Candida albicans POL3 (DNA polymerase) [A0A1D8PR64]

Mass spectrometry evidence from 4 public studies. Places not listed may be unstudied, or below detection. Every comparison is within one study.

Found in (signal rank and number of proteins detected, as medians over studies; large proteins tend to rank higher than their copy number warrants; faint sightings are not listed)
cultured cells  no. 1500 of 3600 (3 studies, 1400 to 2100)
bone marrow-derived macrophages (Mus musculus with Candida albicans)  no. 5400 of 9300 (1 study)

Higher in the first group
Spider medium vs YNB minimal medium — Candida albicans SC5314 cells — 4× (n=4)